Isocitrate dehydrogenase (tca-6) in Neurospora crassa [Q7SFV4]

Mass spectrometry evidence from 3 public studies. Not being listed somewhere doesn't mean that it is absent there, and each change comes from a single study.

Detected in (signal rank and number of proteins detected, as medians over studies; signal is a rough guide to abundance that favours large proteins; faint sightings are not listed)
* cultured cells [no. 150 of 3200 (2 studies)]
* conidia [no. 220 of 3600 (1 study)]
* mycelium [no. 230 of 3600 (1 study)]